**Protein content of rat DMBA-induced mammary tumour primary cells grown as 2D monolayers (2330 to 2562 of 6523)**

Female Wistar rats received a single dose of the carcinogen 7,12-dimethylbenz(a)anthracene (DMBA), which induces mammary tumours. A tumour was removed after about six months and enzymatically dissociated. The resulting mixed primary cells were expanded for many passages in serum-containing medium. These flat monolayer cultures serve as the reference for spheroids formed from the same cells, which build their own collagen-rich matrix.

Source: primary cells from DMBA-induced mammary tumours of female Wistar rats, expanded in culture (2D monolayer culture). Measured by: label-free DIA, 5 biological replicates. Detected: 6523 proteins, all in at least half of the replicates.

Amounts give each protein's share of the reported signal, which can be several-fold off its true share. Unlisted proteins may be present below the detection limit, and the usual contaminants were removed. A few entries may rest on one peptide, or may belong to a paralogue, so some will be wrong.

rank,gene_name,name,abundance (ppm),seen_in
2330,Dnajc13,DnaJ heat shock protein family (Hsp40) member C13,56,5/5
2331,Nup37,Nucleoporin 37,56,5/5
2332,Scyl1,N-terminal kinase-like protein,55,5/5
2333,Adam17,Disintegrin and metalloproteinase domain-containing protein 17,55,5/5
2334,Jtb,Protein JTB,55,5/5
2335,Hsbp1,Heat shock factor-binding protein 1,55,5/5
2336,Ndufa10,"NADH dehydrogenase [ubiquinone] 1 alpha subcomplex subunit 10, mitochondrial",55,5/5
2337,Trps1,Transcriptional repressor GATA binding 1,55,5/5
2338,Nek7,Serine/threonine-protein kinase Nek7,55,5/5
2339,Cd9,CD9 antigen,55,5/5
2340,Gng5,Guanine nucleotide-binding protein G(I)/G(S)/G(O) subunit gamma-5,55,5/5
2341,Ufc1,Ubiquitin-fold modifier-conjugating enzyme 1,55,5/5
2342,Rab3c/Rab3b,Ras-related protein Rab-3C,55,5/5
2343,Nup214,Nucleoporin 214,55,5/5
2344,Abr,Active breakpoint cluster region-related protein,55,5/5
2345,Hebp1,Heme binding protein 1,55,5/5
2346,Fech,Ferrochelatase,55,5/5
2347,Copg2,Coatomer subunit gamma-2,55,5/5
2348,Macrod1,ADP-ribose glycohydrolase MACROD1,55,5/5
2349,Lsm1,U6 snRNA-associated Sm-like protein LSm1,55,5/5
2350,Mrps22,Mitochondrial ribosomal protein S22,55,5/5
2351,Ccar1,Cell division cycle and apoptosis regulator 1,55,5/5
2352,Nradd,Death domain-containing membrane protein NRADD,55,5/5
2353,Abcf2,ATP binding cassette subfamily F member 2,55,5/5
2354,Baiap2l1,BAR/IMD domain-containing adapter protein 2-like 1,55,5/5
2355,Tmem109,Voltage-gated monoatomic cation channel TMEM109,55,5/5
2356,Ppm1b,Protein phosphatase 1B,55,5/5
2357,Slc25a10,Mitochondrial dicarboxylate carrier,55,5/5
2358,Trmt6,tRNA (adenine(58)-N(1))-methyltransferase non-catalytic subunit TRM6,55,5/5
2359,Pi4kb,Phosphatidylinositol 4-kinase beta,54,5/5
2360,Stat6,Signal transducer and activator of transcription,54,5/5
2361,Stx6,Syntaxin-6,54,5/5
2362,Cpox,"Oxygen-dependent coproporphyrinogen-III oxidase, mitochondrial",54,5/5
2363,Eml1,Echinoderm microtubule-associated protein-like 1,54,5/5
2364,Actl6a,Actin-like 6A,54,5/5
2365,Acyp2,Acylphosphatase-2,54,5/5
2366,Ciao1,Probable cytosolic iron-sulfur protein assembly protein CIAO1,54,5/5
2367,Clpx,"ATP-dependent clpX-like chaperone, mitochondrial",54,5/5
2368,Trim47,Tripartite motif-containing 47,54,5/5
2369,Mmgt1,ER membrane protein complex subunit 5,54,5/5
2370,C13h2orf76,Similar to chromosome 2 open reading frame 76,54,5/5
2371,Micos13,MICOS complex subunit MIC13,54,5/5
2372,Pacsin3,Protein kinase C and casein kinase substrate in neurons 3,54,5/5
2373,Gnpnat1,Glucosamine 6-phosphate N-acetyltransferase,54,5/5
2374,Tspan3,Tetraspanin,54,5/5
2375,Micos10,MICOS complex subunit Mic10,54,5/5
2376,Col5a2,Collagen type V alpha 2 chain,54,5/5
2377,Hat1,Histone acetyltransferase type B catalytic subunit,54,5/5
2378,Sh3d19,SH3 domain containing 19,54,5/5
2379,Ehd1,EH domain-containing protein 1,54,5/5
2380,Pus7,Pseudouridine synthase 7,54,5/5
2381,Scamp1,Secretory carrier-associated membrane protein 1,54,5/5
2382,Gopc,Golgi associated PDZ and coiled-coil motif containing,54,5/5
2383,Mgst1,Microsomal glutathione S-transferase 1,54,5/5
2384,Ndufs5,NADH dehydrogenase [ubiquinone] iron-sulfur protein 5,54,5/5
2385,Vac14,Protein VAC14 homolog,54,5/5
2386,Snx17,Sorting nexin-17,54,5/5
2387,Tradd,Tumor necrosis factor receptor type 1-associated DEATH domain protein,53,5/5
2388,Enoph1,Enolase-phosphatase E1,53,5/5
2389,Fth1,Ferritin heavy chain,53,5/5
2390,Cog6,Conserved oligomeric Golgi complex subunit 6,53,5/5
2391,Git1,ARF GTPase-activating protein GIT1,53,5/5
2392,Rab23,"RAB23, member RAS oncogene family",53,5/5
2393,Setd2,[histone H3]-lysine(36) N-trimethyltransferase,53,5/5
2394,Matr3,Matrin-3,53,5/5
2395,Arhgap18,Rho GTPase activating protein 18,53,5/5
2396,Nab2,Ngfi-A binding protein 2,53,5/5
2397,Rabl6,"RAB, member RAS oncogene family-like 6",53,5/5
2398,Poldip2,DNA polymerase delta interacting protein 2,53,5/5
2399,Golt1a,Golgi transport 1A,53,4/5
2400,Q5RKH3,Uncharacterized protein KIAA1143 homolog,53,5/5
2401,Ghdc,GH3 domain containing,53,5/5
2402,Actr10,Actin related protein 10,53,5/5
2403,Farsb,Phenylalanine--tRNA ligase beta subunit,53,5/5
2404,Slc27a4,Solute carrier family 27 member 4,53,5/5
2405,Rab34,Ras-related protein Rab-34,53,5/5
2406,Fnta,Protein farnesyltransferase/geranylgeranyltransferase type-1 subunit alpha,53,5/5
2407,Yif1a,Protein YIF1,53,5/5
2408,Tiprl,TIP41-like protein,53,5/5
2409,Coro1c,Coronin,53,5/5
2410,Dhx29,ATP-dependent RNA helicase DHX29,53,5/5
2411,Oasl,2'-5'-oligoadenylate synthase-like protein 1,53,5/5
2412,Arpin,Arpin,53,5/5
2413,Cd40,Tumor necrosis factor receptor superfamily member 5,52,5/5
2414,Mrps5,Mitochondrial ribosomal protein S5,52,5/5
2415,Rab13,Ras-related protein Rab-13,52,5/5
2416,Sdf4,45 kDa calcium-binding protein,52,5/5
2417,Smc4,Structural maintenance of chromosomes protein,52,5/5
2418,Arl6,ADP-ribosylation factor-like protein 6,52,5/5
2419,Mri1,Methylthioribose-1-phosphate isomerase,52,5/5
2420,Spr,Sepiapterin reductase,52,5/5
2421,C19h1orf198,Similar to RIKEN cDNA 2310022B05,52,5/5
2422,Ube2l6,Ubiquitin/ISG15-conjugating enzyme E2 L6,52,5/5
2423,Thrap3,Thyroid hormone receptor-associated protein 3,52,5/5
2424,Tor1a,Torsin-1A,52,5/5
2425,Csnk1a1,Casein kinase I isoform alpha,52,5/5
2426,Samhd1,Deoxynucleoside triphosphate triphosphohydrolase SAMHD1,52,5/5
2427,Ptges3l,Prostaglandin E synthase 3 like,52,5/5
2428,Selenof,Selenoprotein F,52,5/5
2429,Galnt16,Polypeptide N-acetylgalactosaminyltransferase,52,5/5
2430,S100a5,Protein S100-A5,52,5/5
2431,Grwd1,Glutamate-rich WD repeat-containing protein 1,52,5/5
2432,Rap2b,Ras-related protein Rap-2b,52,5/5
2433,Prune1,Exopolyphosphatase PRUNE1,52,5/5
2434,Cmc1,COX assembly mitochondrial protein,52,5/5
2435,Cd59,CD59 glycoprotein,52,5/5
2436,Rwdd1,RWD domain-containing protein 1,52,5/5
2437,Diras2,DIRAS family GTPase 2,52,5/5
2438,Ndrg3,Protein NDRG3,52,5/5
2439,Clmp,CXADR-like membrane protein,52,5/5
2440,Trappc12,Trafficking protein particle complex subunit 12,52,5/5
2441,Abcd3,ATP-binding cassette sub-family D member 3,52,5/5
2442,Tyw1,tRNA 4-demethylwyosine synthase (AdoMet-dependent),51,5/5
2443,Higd1a,"HIG1 domain family member 1A, mitochondrial",51,5/5
2444,Clpb,Mitochondrial disaggregase,51,5/5
2445,Txn2,"Thioredoxin, mitochondrial",51,5/5
2446,Ltbp1,Latent-transforming growth factor beta-binding protein 1,51,5/5
2447,Lyar,Cell growth-regulating nucleolar protein,51,5/5
2448,Ccdc6,Coiled-coil domain containing 6,51,5/5
2449,Pycr1,Pyrroline-5-carboxylate reductase,51,5/5
2450,Ccdc124,Coiled-coil domain containing 124,51,5/5
2451,Rab22a,"RAB22A, member RAS oncogene family",51,5/5
2452,Stam,Signal transducing adaptor molecule,51,5/5
2453,Dcxr,L-xylulose reductase,51,5/5
2454,Trim25,Tripartite motif-containing 25,51,5/5
2455,Sdf2,Stromal cell derived factor 2,51,5/5
2456,Nckap1,Nck-associated protein 1,51,5/5
2457,Gramd4,GRAM domain containing 4,51,5/5
2458,Sf3b2,"Splicing factor 3b, subunit 2",51,5/5
2459,Tmem9,Transmembrane protein 9,51,5/5
2460,Timm17b,Translocase of inner mitochondrial membrane 17b,51,4/5
2461,Mrpl45,Mitochondrial ribosomal protein L45,51,5/5
2462,Lhpp,Phospholysine phosphohistidine inorganic pyrophosphate phosphatase,51,5/5
2463,Coq9,"Ubiquinone biosynthesis protein COQ9, mitochondrial",51,5/5
2464,Ranbp3,RAN binding protein 3,51,5/5
2465,Nek9,NIMA-related kinase 9,51,5/5
2466,Nceh1,Neutral cholesterol ester hydrolase 1,51,5/5
2467,Grsf1,G-rich RNA sequence binding factor 1,51,5/5
2468,Atxn2,Ataxin 2,51,5/5
2469,Hycc1,"Family with sequence similarity 126, member A",51,5/5
2470,Hspb6,Heat shock protein beta-6,51,5/5
2471,Ate1,Arginyl-tRNA--protein transferase 1,50,5/5
2472,Prkca,Protein kinase C alpha type,50,5/5
2473,Numbl,Numb-like protein,50,5/5
2474,Denr,Density-regulated protein,50,5/5
2475,Gsdmd,Gasdermin D,50,5/5
2476,Htra1,Serine protease HTRA1,50,5/5
2477,Tmed4,Transmembrane p24 trafficking protein 4,50,5/5
2478,Nup88,Nuclear pore complex protein Nup88,50,5/5
2479,Irf2bpl,Probable E3 ubiquitin-protein ligase IRF2BPL,50,5/5
2480,Dohh,Deoxyhypusine hydroxylase,50,5/5
2481,Ccdc90b,"Coiled-coil domain-containing protein 90B, mitochondrial",50,5/5
2482,Lamtor3,Ragulator complex protein LAMTOR3,50,5/5
2483,Asl,Argininosuccinate lyase,50,5/5
2484,Arap1,"ArfGAP with RhoGAP domain, ankyrin repeat and PH domain 1",50,5/5
2485,C1h11orf58,Small acidic protein,50,5/5
2486,Ppat,Amidophosphoribosyltransferase,50,5/5
2487,Mtch1,Mitochondrial carrier 1,50,5/5
2488,Abcf3,ATP-binding cassette sub-family F member 3,50,5/5
2489,Mgat2,"Alpha-1,6-mannosyl-glycoprotein 2-beta-N-acetylglucosaminyltransferase",50,5/5
2490,Pgam5,"Serine/threonine-protein phosphatase PGAM5, mitochondrial",50,5/5
2491,Stk24,Serine/threonine-protein kinase 24,50,5/5
2492,Cyp1b1,Cytochrome P450 1B1,50,5/5
2493,Sec11c,Signal peptidase complex catalytic subunit SEC11C,50,5/5
2494,Gpx4,Phospholipid hydroperoxide glutathione peroxidase,50,5/5
2495,Rnf213,Ring finger protein 213,50,5/5
2496,Tsen15,tRNA splicing endonuclease subunit 15,50,5/5
2497,Samm50,Sorting and assembly machinery component 50 homolog,50,5/5
2498,Mrtfa,Myocardin related transcription factor A,50,5/5
2499,Elp1,Elongator complex protein 1,50,5/5
2500,Snx9,Sorting nexin 9,49,5/5
2501,Sdhc,"Succinate dehydrogenase cytochrome b560 subunit, mitochondrial",49,5/5
2502,Tbck,TBC1 domain containing kinase,49,5/5
2503,Gapdh-ps1,"Glyceraldehyde-3-phosphate dehydrogenase, pseudogene 1",49,5/5
2504,Pom121,Nuclear envelope pore membrane protein POM 121,49,5/5
2505,Jak2,Tyrosine-protein kinase JAK2,49,5/5
2506,Npepl1,Aminopeptidase-like 1,49,5/5
2507,Emc4,ER membrane protein complex subunit 4,49,5/5
2508,Ogfr,Opioid growth factor receptor,49,5/5
2509,Unc45a,Protein unc-45 homolog A,49,5/5
2510,Ppie,Peptidyl-prolyl cis-trans isomerase E,49,5/5
2511,Cp,Ceruloplasmin,49,5/5
2512,Mapk10/Mapk8/Mapk9,Mitogen-activated protein kinase 10,49,5/5
2513,Smad3/Smad2,Mothers against decapentaplegic homolog 3,49,5/5
2514,Metap1d,Methionine aminopeptidase,49,5/5
2515,Rock1,Rho-associated protein kinase 1,49,5/5
2516,Cpt2,"Carnitine O-palmitoyltransferase 2, mitochondrial",49,5/5
2517,Flot1,Flotillin-1,49,5/5
2518,Mrpl19,Mitochondrial ribosomal protein L19,49,5/5
2519,Casp7,Caspase 7,49,5/5
2520,Stard3,StAR-related lipid transfer protein 3,49,5/5
2521,Larp4b,La ribonucleoprotein 4B,49,5/5
2522,Dnajb1,DnaJ heat shock protein family (Hsp40) member B1,49,5/5
2523,Myo1d,Unconventional myosin-Id,49,5/5
2524,Hdac5,Histone deacetylase,49,5/5
2525,Mrpl11,Large ribosomal subunit protein uL11m,49,5/5
2526,Akt1,RAC-alpha serine/threonine-protein kinase,49,5/5
2527,Pus10,tRNA pseudouridine(55) synthase,48,5/5
2528,Nup35,Nucleoporin NUP35,48,5/5
2529,Rps6kb1,Ribosomal protein S6 kinase beta-1,48,5/5
2530,Sf3a2,Splicing factor 3A subunit 2,48,5/5
2531,Rin1,Ras and Rab interactor 1,48,5/5
2532,Cwc15,Spliceosome-associated protein CWC15 homolog,48,5/5
2533,Cfdp1,Craniofacial development protein 1,48,5/5
2534,Mta3,"Metastasis associated 1 family, member 3",48,5/5
2535,Peak1,Pseudopodium-enriched atypical kinase 1,48,5/5
2536,Trappc4,Trafficking protein particle complex subunit 4,48,5/5
2537,Cog4,Conserved oligomeric Golgi complex subunit 4,48,5/5
2538,Hsdl2,Hydroxysteroid dehydrogenase-like protein 2,48,5/5
2539,Snap23,Synaptosomal-associated protein 23,48,5/5
2540,Bcas3,"BCAS3, microtubule associated cell migration factor",48,5/5
2541,Ist1,IST1 homolog,48,5/5
2542,Vps28,Vacuolar protein sorting-associated protein 28 homolog,48,5/5
2543,Cul5,Cullin-5,48,5/5
2544,Oga,Protein O-GlcNAcase,48,5/5
2545,Rabac1,Prenylated Rab acceptor protein 1,48,5/5
2546,Dtx3l,E3 ubiquitin-protein ligase,48,5/5
2547,Pofut2,GDP-fucose protein O-fucosyltransferase 2,48,5/5
2548,Exoc3,Exocyst complex component 3,48,5/5
2549,Dnajb2,DnaJ heat shock protein family (Hsp40) member B2,48,5/5
2550,Slirp,SRA stem-loop interacting RNA binding protein,48,5/5
2551,Wbp11,WW domain-binding protein 11,47,5/5
2552,Tmx2,Thioredoxin-related transmembrane protein 2,47,5/5
2553,Ythdf3,YTH domain-containing family protein,47,5/5
2554,Efl1,Elongation factor like GTPase 1,47,5/5
2555,Tbc1d23,TBC1 domain family member 23,47,5/5
2556,Hs2st1,Heparan sulfate 2-O-sulfotransferase 1,47,5/5
2557,Psmg3,Proteasome assembly chaperone 3,47,5/5
2558,Dcx,Neuronal migration protein doublecortin,47,5/5
2559,Ctnnbl1,Beta-catenin-like protein 1,47,5/5
2560,Ccz1,"CCZ1 homolog B, vacuolar protein trafficking and biogenesis associated",47,5/5
2561,Pomgnt1,"Protein O-linked-mannose beta-1,2-N-acetylglucosaminyltransferase 1",47,5/5
2562,Os9,Protein OS-9,47,5/5